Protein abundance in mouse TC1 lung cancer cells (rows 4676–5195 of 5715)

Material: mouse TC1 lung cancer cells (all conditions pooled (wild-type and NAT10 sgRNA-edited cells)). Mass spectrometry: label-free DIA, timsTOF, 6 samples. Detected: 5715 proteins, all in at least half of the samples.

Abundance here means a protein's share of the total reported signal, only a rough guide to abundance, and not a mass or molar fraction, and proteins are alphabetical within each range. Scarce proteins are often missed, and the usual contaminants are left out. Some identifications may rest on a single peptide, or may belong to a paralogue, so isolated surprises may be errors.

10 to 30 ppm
2700097O09Rik (RIKEN cDNA 2700097O09 gene); 4931406C07Rik (RIKEN cDNA 4931406C07 gene); Abcd4 (Lysosomal cobalamin transporter ABCD4); Abhd5 (1-acylglycerol-3-phosphate O-acyltransferase ABHD5); Abraxas1 (BRCA1-A complex subunit Abraxas 1); Abraxas2 (BRISC complex subunit Abraxas 2); Actr6 (Actin-related protein 6); Acy3 (N-acyl-aromatic-L-amino acid amidohydrolase (carboxylate-forming)); Adam9 (Disintegrin and metalloproteinase domain-containing protein 9); Adck1 (AarF domain-containing protein kinase 1).
Ak6 (Adenylate kinase isoenzyme 6); Aldh5a1 (Succinate-semialdehyde dehydrogenase, mitochondrial); Alg3 (Dol-P-Man:Man(5)GlcNAc(2)-PP-Dol alpha-1,3-mannosyltransferase); Alkbh7 (Alpha-ketoglutarate-dependent dioxygenase alkB homolog 7, mitochondrial); Als2 (Alsin); Ankrd10 (Ankyrin repeat domain-containing protein 10); Ankrd50 (Ankyrin repeat domain 50); Anks1a (Ankyrin repeat and SAM domain-containing protein 1A); Antxr2 (Anthrax toxin receptor 2); Ap3s1 (AP-3 complex subunit sigma-1).
Ap4b1 (AP-4 complex subunit beta-1); Ap5b1 (AP-5 complex subunit beta-1); Apbb2 (Amyloid beta precursor protein binding family B member 2); Aplp2 (Amyloid beta precursor like protein 2); Aptx (Aprataxin); Arhgap12 (Rho GTPase-activating protein 12); Arhgef10 (Rho guanine nucleotide exchange factor 10); Arhgef12 (Rho guanine nucleotide exchange factor 12); Arid1b (AT-rich interactive domain-containing protein 1B); Arih2 (E3 ubiquitin-protein ligase ARIH2).
Arl14ep (ARL14 effector protein); Arl15 (ADP-ribosylation factor-like protein 15); Armt1 (Damage-control phosphatase ARMT1); Aspscr1 (Tether containing UBX domain for GLUT4); Atf6b (Cyclic AMP-dependent transcription factor ATF-6 beta); Atp9b (Probable phospholipid-transporting ATPase IIB); B3galnt1 (UDP-GalNAc:beta-1,3-N-acetylgalactosaminyltransferase 1); B3galt6 (Beta-1,3-galactosyltransferase 6); B4galt1 (Beta-1,4-galactosyltransferase 1); B4galt5 (Beta-1,4-galactosyltransferase 5).
B4gat1 (Beta-1,4-glucuronyltransferase 1); B9d1 (B9 domain-containing protein 1); Bbs7 (BBSome complex member BBS7); Bckdhb (2-oxoisovalerate dehydrogenase subunit beta, mitochondrial); Bcl2l1 (Bcl-2-like protein 1); Bclaf3 (BCLAF1 and THRAP3 family member 3); Bloc1s5 (Biogenesis of lysosome-related organelles complex 1 subunit 5); Bmi1 (Polycomb complex protein BMI-1); Bphl (Serine hydrolase BPHL); Braf (Serine/threonine-protein kinase B-raf).
Brat1 (Integrator complex assembly factor BRAT1); Brd1 (Bromodomain-containing protein 1); Brd8 (Bromodomain-containing protein 8); Btg1 (Protein BTG1); C1galt1 (Glycoprotein-N-acetylgalactosamine 3-beta-galactosyltransferase 1); Cadps2 (Calcium-dependent secretion activator 2); Camsap1 (Calmodulin-regulated spectrin-associated protein 1); Camsap2 (Calmodulin-regulated spectrin-associated protein 2); Casp2 (Caspase-2); Cav2 (Caveolin-2).
Ccdc51 (Mitochondrial potassium channel); Ccnc (Cyclin-C); Cd82 (CD82 antigen); Cdc42se2 (CDC42 small effector protein 2); Cdk13 (Cyclin-dependent kinase 13); Cdk8 (Cyclin-dependent kinase 8); Cdr2l (Cerebellar degeneration-related protein 2-like); Cdt1 (DNA replication factor Cdt1); Cebpb (CCAAT/enhancer-binding protein beta); Cemip2 (Cell surface hyaluronidase).
Cep43 (Centrosomal protein 43); Cep85 (Centrosomal protein of 85 kDa); Cers6 (Ceramide synthase 6); Chchd5 (Coiled-coil-helix-coiled-coil-helix domain-containing protein 5); Chchd6 (MICOS complex subunit Mic25); Chmp6 (Charged multivesicular body protein 6); Chuk (Inhibitor of nuclear factor kappa-B kinase subunit alpha); Ciao2b (Cytosolic iron-sulfur assembly component 2B); Clk4 (Dual specificity protein kinase CLK4); Clptm1l (Lipid scramblase CLPTM1L).
Cnnm3 (Metal transporter CNNM3); Cnot6 (CCR4-NOT transcription complex subunit 6); Col5a1 (Collagen alpha-1(V) chain); Commd6 (COMM domain-containing protein 6); Commd9 (COMM domain-containing protein 9); Cox20 (Cytochrome c oxidase assembly protein COX20, mitochondrial); Cox7a2l (Cytochrome c oxidase subunit 7A2-like, mitochondrial); Cr1l (Complement component receptor 1-like protein); Crbn (Protein cereblon); Cry2 (Cryptochrome-2).
Csnk1e (Casein kinase I isoform epsilon); Cstf2t (Cleavage stimulation factor subunit 2 tau variant); Ctdspl2 (CTD small phosphatase-like protein 2); Ctsc (Dipeptidyl peptidase 1); Cuta (Protein CutA); Cyp2j8 (Cytochrome P450, family 2, subfamily j, polypeptide 8); D8Ertd738e (Leydig cell tumor 10 kDa protein homolog); Daam1 (Disheveled-associated activator of morphogenesis 1); Daxx (Death domain-associated protein 6); Dcaf4 (DDB1 and CUL4 associated factor 4).
Dguok (Deoxyguanosine kinase, mitochondrial); Dhrsx (Polyprenol dehydrogenase); Dhx35 (RNA helicase); Diablo (Diablo IAP-binding mitochondrial protein); Dip2a (Disco-interacting protein 2 homolog A); Dmxl1 (DmX-like protein 1); Dnajb12 (DnaJ homolog subfamily B member 12); Dnttip1 (Deoxynucleotidyltransferase terminal-interacting protein 1); Dop1a (Protein DOP1A); Dtwd1 (tRNA-uridine aminocarboxypropyltransferase 1).
Efr3a (Protein EFR3 homolog A); Ehbp1l1 (EH domain-binding protein 1-like protein 1); Ei24 (Etoposide-induced protein 2.4); Engase (Cytosolic endo-beta-N-acetylglucosaminidase); Epb41l5 (Band 4.1-like protein 5); Ephb3 (Ephrin type-B receptor 3); Ercc4 (DNA repair endonuclease XPF); Eri3 (ERI1 exoribonuclease 3); Ero1b (ERO1-like protein beta); Espl1 (Separin).
Ets1 (Protein C-ets-1); Exoc6b (Exocyst complex component 6B); Exog (Nuclease EXOG, mitochondrial); Fads3 (Fatty acid desaturase 3); Fah (Fumarylacetoacetase); Fam193a (Protein FAM193A); Fam210b (Protein FAM210B, mitochondrial); Fam83d (Protein FAM83D); Fam8a1 (Family with sequence similarity 8, member A1); Fars2 (Phenylalanine--tRNA ligase, mitochondrial).
Fastkd2 (FAST kinase domain-containing protein 2, mitochondrial); Fbxl18 (F-box and leucine-rich repeat protein 18); Fbxo2 (F-box only protein 2); Fbxo33 (F-box only protein 33); Fbxw11 (F-box/WD repeat-containing protein 11); Fdft1 (Squalene synthase); Fdx1 (Adrenodoxin, mitochondrial); Fem1b (Protein fem-1 homolog B); Fer (Tyrosine-protein kinase Fer); Fez2 (Fasciculation and elongation protein zeta-2).
Fhl3 (Four and a half LIM domains protein 3); Fibp (Acidic fibroblast growth factor intracellular-binding protein); Fkbpl (FK506-binding protein-like); Fnbp1 (Formin-binding protein 1); Fndc3a (Fibronectin type-III domain-containing protein 3A); Fosl2 (Fos-related antigen 2); Frmd4a (FERM domain-containing protein 4A); Frmd8 (FERM domain-containing protein 8); Fsaf1 (40S small subunit processome assembly factor 1); Fut11 (GDP-fucose protein O-fucosyltransferase 4).
Fut8 (Alpha-(1,6)-fucosyltransferase); Galt (Galactose-1-phosphate uridylyltransferase); Gan (Gigaxonin); Gdpd1 (Lysophospholipase D GDPD1); Gfod1 (Glucose-fructose oxidoreductase domain-containing protein 1); Gga3 (ADP-ribosylation factor-binding protein GGA3); Ggcx (Vitamin K-dependent gamma-carboxylase); Ghdc (GH3 domain-containing protein); Gins2 (DNA replication complex GINS protein PSF2); Gins4 (DNA replication complex GINS protein SLD5).
Glrx2 (Glutaredoxin-2, mitochondrial); Glt8d1 (Glycosyltransferase 8 domain-containing protein 1); Gm14295 (Novel KRAB box and zinc finger, C2H2 type domain containing protein); Gmeb2 (Glucocorticoid modulatory element-binding protein 2); Gmpr (GMP reductase 1); Golga4 (Golgin subfamily A member 4); Gpat4 (Glycerol-3-phosphate acyltransferase 4); Gpatch1 (G patch domain-containing protein 1); Gpn2 (GPN-loop GTPase 2); Grem1 (Gremlin-1).
Gvin1 (Interferon-induced very large GTPase 1); Gxylt1 (Glucoside xylosyltransferase 1); H2-Q8 (H-2 class I histocompatibility antigen, Q8 alpha chain); Hax1 (HCLS1-associated protein X-1); Hcfc2 (Host cell factor 2); Herc1 (HECT and RLD domain containing E3 ubiquitin protein ligase family member 1); Hhipl1 (HHIP-like protein 1); Hmbox1 (Homeobox-containing protein 1); Hmces (Abasic site processing protein HMCES); Hps3 (BLOC-2 complex member HPS3).
Hps6 (BLOC-2 complex member HPS6); Hsf1 (Heat shock factor protein 1); Iba57 (Iron-sulfur cluster assembly factor IBA57, mitochondrial); Ica1 (Islet cell autoantigen 1); Ifit1 (Antiviral innate immune response effector IFIT1); Incenp (Inner centromere protein); Inip (SOSS complex subunit C); Insr (Insulin receptor); Irf2bp2 (Interferon regulatory factor 2-binding protein 2); Irgm1 (Immunity-related GTPase family M protein 1).
Isca1 (Iron-sulfur cluster assembly 1 homolog, mitochondrial); Isg20 (Interferon-stimulated gene 20 kDa protein); Itfg2 (KICSTOR complex protein ITFG2); Itga6 (Integrin alpha-6); Itpk1 (Inositol-tetrakisphosphate 1-kinase); Itpripl2 (Inositol 1,4,5-trisphosphate receptor-interacting protein-like 2); Jmjd1c (Probable JmjC domain-containing histone demethylation protein 2C); Jpt2 (Jupiter microtubule associated homolog 2); Katna1 (Katanin p60 ATPase-containing subunit A1); Kbtbd4 (Kelch repeat and BTB domain-containing protein 4).
Kdm1b (Lysine-specific histone demethylase 1B); Kdm3a (Lysine-specific demethylase 3A); Kidins220 (Kinase D-interacting substrate 220); Kifap3 (Kinesin-associated protein 3); Kifc5b (Kinesin-like protein); Lancl3 (LanC-like protein 3); Ldah (Lipid droplet-associated hydrolase); Lmf1 (Lipase maturation factor 1); Lonp2 (Lon protease homolog 2, peroxisomal); Lpcat1 (Lysophosphatidylcholine acyltransferase 1).
Lpcat3 (Lysophospholipid acyltransferase 5); Lrch2 (Leucine-rich repeat and calponin homology domain-containing protein 2); Lrig1 (Leucine-rich repeats and immunoglobulin-like domains protein 1); Lrrc42 (Leucine-rich repeat-containing protein 42); Lsm14a (Protein LSM14 homolog A); Ly6e (Lymphocyte antigen 6E); Lyset (Lysosomal enzyme trafficking factor); Malt1 (Mucosa-associated lymphoid tissue lymphoma translocation protein 1 homolog); Manea (Glycoprotein endo-alpha-1,2-mannosidase); Map7d1 (MAP7 domain-containing protein 1).
Mapk13 (Mitogen-activated protein kinase 13); Mapk8ip3 (C-Jun-amino-terminal kinase-interacting protein 3); Mapkapk3 (MAP kinase-activated protein kinase 3); Marcksl1 (MARCKS-related protein); Mboat7 (Membrane-bound acylglycerophosphatidylinositol O-acyltransferase MBOAT7); Mbtps1 (Membrane-bound transcription factor site-1 protease); Mcrs1 (Microspherule protein 1); Meaf6 (Chromatin modification-related protein MEAF6); Mecp2 (Methyl-CpG-binding protein 2); Med31 (Mediator of RNA polymerase II transcription subunit 31).
Med6 (Mediator of RNA polymerase II transcription subunit 6); Meis2 (Homeobox protein Meis2); Metap1d (Methionine aminopeptidase 1D, mitochondrial); Mettl14 (N(6)-adenosine-methyltransferase non-catalytic subunit METTL14); Mettl15 (12S rRNA N(4)-cytidine methyltransferase METTL15); Mettl6 (tRNA N(3)-cytidine methyltransferase METTL6); Mfn2 (Mitofusin-2); Mgat4b (Alpha-1,3-mannosyl-glycoprotein 4-beta-N-acetylglucosaminyltransferase B); Mgrn1 (E3 ubiquitin-protein ligase MGRN1); Micu1 (Calcium uptake protein 1, mitochondrial).
Mier1 (Mesoderm induction early response protein 1); Mis12 (Protein MIS12 homolog); Mmaa (Methylmalonic aciduria type A homolog, mitochondrial); Mocs1 (Molybdenum cofactor biosynthesis protein 1); Mrm2 (rRNA methyltransferase 2, mitochondrial); Mrpl42 (Large ribosomal subunit protein mL42); Mrps18c (Small ribosomal subunit protein bS18m); Msantd2 (Myb/SANT-like DNA-binding domain-containing protein 2); Mterf4 (Transcription termination factor 4, mitochondrial); Mtf2 (Metal-response element-binding transcription factor 2).
Mtfr1 (Mitochondrial fission regulator 1); Mtfr1l (Mitochondrial fission regulator 1-like); Mthfd2l (Bifunctional methylenetetrahydrofolate dehydrogenase/cyclohydrolase 2, mitochondrial); Mthfr (Methylenetetrahydrofolate reductase (NADPH)); Mtif2 (Translation initiation factor IF-2, mitochondrial); Mtmr12 (Myotubularin-related protein 12); Mtmr6 (Phosphatidylinositol-3,5-bisphosphate 3-phosphatase MTMR6); Mtnd4 (NADH-ubiquinone oxidoreductase chain 4); Myc (Myc proto-oncogene protein); Myo18a (Unconventional myosin-XVIIIa).
Mzt2 (Mitotic-spindle organizing protein 2); Nab2 (NGFI-A-binding protein 2); Nabp1 (SOSS complex subunit B2); Nagk (N-acetyl-D-glucosamine kinase); Nav3 (Neuron navigator 3); Nbeal1 (Neurobeachin like 1); Nbeal2 (Neurobeachin-like protein 2); Ndc80 (Kinetochore protein NDC80 homolog); Ndor1 (NADPH-dependent diflavin oxidoreductase 1); Ndufa11 (NADH dehydrogenase [ubiquinone] 1 alpha subcomplex subunit 11).
Ndufaf6 (NADH dehydrogenase (ubiquinone) complex I, assembly factor 6); Nek6 (Serine/threonine-protein kinase Nek6); Nf2 (Merlin); Ngrn (Neugrin); Nme6 (Nucleoside diphosphate kinase 6); Nmi (N-myc-interactor); Nmnat1 (Nicotinamide/nicotinic acid mononucleotide adenylyltransferase 1); Nnmt (Nicotinamide N-methyltransferase); Nrde2 (Nuclear exosome regulator NRDE2); Nt5dc1 (5'-nucleotidase domain-containing protein 1).
Nucks1 (Nuclear ubiquitous casein and cyclin-dependent kinase substrate 1); Nudt1 (Oxidized purine nucleoside triphosphate hydrolase); Nudt19 (Acyl-coenzyme A diphosphatase NUDT19); Nxt2 (NTF2-related export protein 2); P2rx7 (P2X purinoceptor 7); P3h4 (Endoplasmic reticulum protein SC65); Paat (ATPase PAAT); Pald1 (Paladin); Paox (Peroxisomal N(1)-acetyl-spermine/spermidine oxidase); Parp4 (Protein mono-ADP-ribosyltransferase PARP4).
Parvb (Beta-parvin); Pask (PAS domain-containing serine/threonine-protein kinase); Pawr (PRKC apoptosis WT1 regulator protein); Pbx1 (Pre-B-cell leukemia transcription factor 1); Pdp1 ([Pyruvate dehydrogenase [acetyl-transferring]]-phosphatase 1, mitochondrial); Pdrg1 (p53 and DNA damage-regulated protein 1); Pdss2 (All trans-polyprenyl-diphosphate synthase PDSS2); Peg10 (Retrotransposon-derived protein PEG10); Pet117 (Protein PET117 homolog, mitochondrial); Pex12 (Peroxisome assembly protein 12).
Pfkfb4 (6-phosphofructo-2-kinase/fructose-2,6-bisphosphatase 4); Pgghg (Protein-glucosylgalactosylhydroxylysine glucosidase); Phf14 (PHD finger protein 14); Phf2 (Lysine-specific demethylase PHF2); Phf21a (PHD finger protein 21A); Phkg2 (Phosphorylase b kinase gamma catalytic chain, liver/testis isoform); Pi4k2b (Phosphatidylinositol 4-kinase type 2-beta); Pias4 (E3 SUMO-protein ligase PIAS4); Pigh (Phosphatidylinositol N-acetylglucosaminyltransferase subunit H); Pign (GPI ethanolamine phosphate transferase 1).
Pik3cb (Phosphatidylinositol 4,5-bisphosphate 3-kinase catalytic subunit beta isoform); Pip4p1 (Type 1 phosphatidylinositol 4,5-bisphosphate 4-phosphatase); Pla2g6 (85/88 kDa calcium-independent phospholipase A2); Plcb1 (1-phosphatidylinositol 4,5-bisphosphate phosphodiesterase beta-1); Plcd3 (1-phosphatidylinositol 4,5-bisphosphate phosphodiesterase delta-3); Plcl2 (Inactive phospholipase C-like protein 2); Plekha5 (Pleckstrin homology domain containing, family A member 5); Pls1 (Plastin-1); Pms2 (Mismatch repair endonuclease PMS2); Polr3d (DNA-directed RNA polymerase III subunit RPC4).
Pon3 (Serum paraoxonase/lactonase 3); Ppil2 (RING-type E3 ubiquitin-protein ligase PPIL2); Ppp4r4 (Serine/threonine-protein phosphatase 4 regulatory subunit 4); Prcc (Papillary Renal Cell carcinoma (Translocation-associated)); Prepl (Prolyl endopeptidase-like); Prkd1 (Serine/threonine-protein kinase D1); Prorp (Mitochondrial ribonuclease P catalytic subunit); Prxl2a (Peroxiredoxin-like 2A); Psmb10 (Proteasome subunit beta type-10); Psrc1 (Proline/serine-rich coiled-coil protein 1).
Ptpre (Receptor-type tyrosine-protein phosphatase epsilon); Ptprf (Receptor-type tyrosine-protein phosphatase F); Pym1 (Partner of Y14 and mago); Q922M7 (Ashwin); Qpctl (Glutaminyl-peptide cyclotransferase-like protein); R3hcc1 (R3H and coiled-coil domain-containing protein 1); Rab28 (Ras-related protein Rab-28); Rab39b (Ras-related protein Rab-39B); Rab3ip (Rab-3A-interacting protein); Rab6b (Ras-related protein Rab-6B).
Rab8b (Ras-related protein Rab-8B); Rabl3 (Rab-like protein 3); Rad1 (Cell cycle checkpoint protein RAD1); Ralgapa2 (Ral GTPase-activating protein subunit alpha-2); Rapgef6 (Rap guanine nucleotide exchange factor (GEF) 6); Rb1cc1 (RB1-inducible coiled-coil protein 1); Rbm33 (RNA-binding protein 33); Rbm45 (RNA-binding protein 45); Rcbtb1 (RCC1 and BTB domain-containing protein 1); Rel (Proto-oncogene c-Rel).
Relch (RAB11-binding protein RELCH); Riox1 (Ribosomal oxygenase 1); Ripk2 (Receptor-interacting serine/threonine-protein kinase 2); Rlf (Rearranged L-myc fusion sequence); Rnf31 (E3 ubiquitin-protein ligase RNF31); Rnf39 (Ring finger protein 39); Rnf7 (RING-box protein 2); rp9 (Retinitis pigmentosa 9 protein homolog); Rpusd1 (RNA pseudouridylate synthase domain-containing protein 1); Rpusd2 (Pseudouridylate synthase RPUSD2).
Rrp36 (Ribosomal RNA processing protein 36 homolog); Rsbn1 (Lysine-specific demethylase 9); Rsbn1l (Round spermatid basic protein 1-like); Scaf1 (Splicing factor, arginine/serine-rich 19); Secisbp2 (Selenocysteine insertion sequence-binding protein 2); Selenon (Selenoprotein N); Senp1 (Sentrin-specific protease 1); Senp7 (Sentrin-specific protease 7); Serinc1 (Serine incorporator 1); Serpinb9 (Leukocyte elastase inhibitor).
Sfswap (Splicing factor, suppressor of white-apricot homolog); Sh3d19 (SH3 domain-containing protein 19); Sh3glb2 (Endophilin-B2); Sipa1 (Signal-induced proliferation associated gene 1); Sirt6 (NAD-dependent protein deacylase sirtuin-6); Slc25a40 (Mitochondrial glutathione transporter SLC25A40); Slc25a46 (Mitochondrial outer membrane protein SLC25A46); Slc27a3 (Long-chain fatty acid transport protein 3); Slc30a4 (Probable proton-coupled zinc antiporter SLC30A4); Slc35a1 (CMP-sialic acid transporter).
Slc35a3 (UDP-N-acetylglucosamine transporter); Slc35b1 (Solute carrier family 35 member B1); Slc35f2 (Solute carrier family 35 member F2); Slc38a7 (Sodium-coupled neutral amino acid transporter 7); Slc4a7 (Sodium bicarbonate cotransporter 3); Snap29 (Synaptosomal-associated protein 29); Sod3 (Extracellular superoxide dismutase [Cu-Zn]); Sorbs1 (Sorbin and SH3 domain-containing protein 1); Sowahc (Ankyrin repeat domain-containing protein SOWAHC); Spc25 (Kinetochore protein Spc25).
Spdl1 (Protein Spindly); Spns1 (Protein spinster homolog 1); St3gal1 (CMP-N-acetylneuraminate-beta-galactosamide-alpha-2,3-sialyltransferase 1); St7 (Suppressor of tumorigenicity 7 protein); Stard5 (StAR-related lipid transfer protein 5); Stard7 (StAR-related lipid transfer protein 7, mitochondrial); Steap1 (STEAP1 protein); Steep1 (STING ER exit protein); Stk10 (Serine/threonine-protein kinase 10); Stk16 (Serine/threonine-protein kinase 16).
Stk17b (Serine/threonine-protein kinase 17B); Stk25 (Serine/threonine-protein kinase 25); Strbp (Spermatid perinuclear RNA-binding protein); Stx8 (Syntaxin-8); Stxbp5 (Syntaxin-binding protein 5); Suox (Sulfite oxidase, mitochondrial); Syde1 (Rho GTPase-activating protein SYDE1); Syf2 (Pre-mRNA-splicing factor SYF2); Synrg (Synergin gamma); Taf6 (Transcription initiation factor TFIID subunit 6).
Tap1 (Antigen peptide transporter 1); Tap2 (Antigen peptide transporter 2); Tbc1d13 (TBC1 domain family member 13); Tbc1d22a (TBC1 domain family member 22A); Tbc1d4 (TBC1 domain family member 4); Tbp/Tbpl2 (TATA-box-binding protein); Telo2 (Telomere length regulation protein TEL2 homolog); Tgs1 (Trimethylguanosine synthase); Them6 (Protein THEM6); Tk2 (Thymidine kinase 2, mitochondrial).
Tm4sf1 (Transmembrane 4 L6 family member 1); Tmcc3 (Transmembrane and coiled-coil domain protein 3); Tmem161a (Transmembrane protein 161A); Tmem168 (Transmembrane protein 168); Tmem201 (Transmembrane protein 201); Tmem256 (Transmembrane protein 256); Tmem65 (Transmembrane protein 65); Tmf1 (TATA element modulatory factor); Tmppe (Transmembrane protein with metallophosphoesterase domain); Tnfaip8 (Tumor necrosis factor alpha-induced protein 8).
Tnrc6b (Trinucleotide repeat-containing gene 6B protein); Tom1 (Target of Myb1 membrane trafficking protein); Tpbg (Trophoblast glycoprotein); Tpmt (Thiopurine S-methyltransferase); Tpst2 (Protein-tyrosine sulfotransferase 2); Traf2 (TNF receptor-associated factor 2); Traf7 (E3 ubiquitin-protein ligase TRAF7); Trim3 (Tripartite motif-containing protein 3); Trmt11 (tRNA (guanine(10)-N(2))-methyltransferase TRMT11); Tsc2 (TSC complex subunit 2).
Tsen2 (tRNA-splicing endonuclease subunit Sen2); Tsku (Tsukushi); Tspan31 (Tetraspanin-31); Ttk (Dual specificity protein kinase TTK); Ttpal (Alpha-tocopherol transfer protein-like); Tubb2b (Tubulin beta-2B chain); Tulp3 (Tubby-related protein 3); Tvp23b (Golgi apparatus membrane protein TVP23 homolog B); Txlng (Gamma-taxilin); Ube2g2 (Ubiquitin-conjugating enzyme E2 G2).
Ube2w (Ubiquitin-conjugating enzyme E2 W); Ube4a (Ubiquitin conjugation factor E4); Ubr7 (Putative E3 ubiquitin-protein ligase UBR7); Ubxn6 (UBX domain-containing protein 6); Ufsp1 (Ufm1-specific protease 1); Ugt1a6 (UDP-glucuronosyltransferase 1A6); Unc5b (Netrin receptor UNC5B); Usf2 (Upstream stimulatory factor 2); Usp40 (Ubiquitin carboxyl-terminal hydrolase 40); Usp45 (Ubiquitin carboxyl-terminal hydrolase 45).
Vangl1 (Vang-like protein 1); Vcf1 (Family with sequence similarity 104, member A); Vezf1 (Vascular endothelial zinc finger 1); Vldlr (Very low density lipoprotein receptor); Vps33b (Vacuolar protein sorting-associated protein 33B); Vps39 (Vam6/Vps39-like protein); Vrk2 (Serine/threonine-protein kinase VRK2); Wdfy1 (WD repeat and FYVE domain-containing protein 1); Wdr13 (WD repeat-containing protein 13); Wdr20 (WD repeat domain 20).
Wdr83 (WD repeat domain-containing protein 83); Wdr90 (WD repeat-containing protein 90); Wdsub1 (WD repeat, SAM and U-box domain-containing protein 1); Wdtc1 (WD and tetratricopeptide repeats protein 1); Xrcc4 (DNA repair protein XRCC4); Xxylt1 (Xyloside xylosyltransferase 1); Yeats2 (YEATS domain-containing protein 2); Yy1 (Transcriptional repressor protein YY1); Zc3h7a (Zinc finger CCCH type containing 7 A); Zcchc4 (rRNA N(6)-adenosine-methyltransferase ZCCHC4).
Zcchc8 (Zinc finger CCHC domain-containing protein 8); Zdhhc3 (Palmitoyltransferase ZDHHC3); Zfp105 (Zinc finger protein 105); Zfp266 (Zinc finger protein 266); Zfp334 (Zinc finger protein 334); Zfp358 (Zinc finger protein 358); Zfyve21 (Zinc finger FYVE domain-containing protein 21); Zkscan1 (Zinc finger protein with KRAB and SCAN domains 1); Znf277 (Zinc finger protein 277); Znf385a (Zinc finger protein 385A).
Znf516 (Zinc finger protein 516); Zrsr2 (U2 small nuclear ribonucleoprotein auxiliary factor 35 kDa subunit-related protein 2); Zzef1 (Zinc finger ZZ-type and EF-hand domain-containing protein 1).

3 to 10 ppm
Acyp2 (Acylphosphatase-2); Adgrg2 (Adhesion G-protein coupled receptor G2); Aqp1 (Aquaporin-1); Cox10 (Protoheme IX farnesyltransferase, mitochondrial); Dclk1 (Serine/threonine-protein kinase DCLK1); Dna2 (DNA replication ATP-dependent helicase/nuclease DNA2); Dus1l (tRNA-dihydrouridine(16/17) synthase [NAD(P)(+)]-like); Ephb2 (Ephrin type-B receptor 2); Fam118a (Protein FAM118A); Gtf2h1 (General transcription factor IIH subunit 1).
Ino80 (Chromatin-remodeling ATPase INO80); Lpin3 (Phosphatidate phosphatase LPIN3); Mtm1 (Myotubularin); Mtres1 (Mitochondrial transcription rescue factor 1); Naip2 (Baculoviral IAP repeat-containing protein 1b); Otud1 (OTU domain-containing protein 1); Pkd2 (Polycystin-2); Pkn1 (Serine/threonine-protein kinase N1); Ppp1r9b (Neurabin-2); Ptprk (Receptor-type tyrosine-protein phosphatase kappa).
Rere (Arginine-glutamic acid dipeptide repeats protein); Slc27a1 (Long-chain fatty acid transport protein 1); Snx30 (Sorting nexin-30); Taf10 (Transcription initiation factor TFIID subunit 10); Tp53bp2 (Apoptosis-stimulating of p53 protein 2); Uros (Uroporphyrinogen-III synthase); Zfp9 (Zinc finger protein 9).